LOC100795192 – PEROXIDASE_4 domain-containing protein in Glycine max

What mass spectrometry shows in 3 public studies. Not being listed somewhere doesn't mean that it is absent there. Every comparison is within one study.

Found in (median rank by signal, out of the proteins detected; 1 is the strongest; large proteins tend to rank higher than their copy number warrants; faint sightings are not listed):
• leaf  rank 100 of 1400 (2 studies, 86 to 120)
• leaf (Glycine max with Tetranychus urticae)  rank 140 of 840 (1 study)
• root  rank 2800 of 5500 (1 study)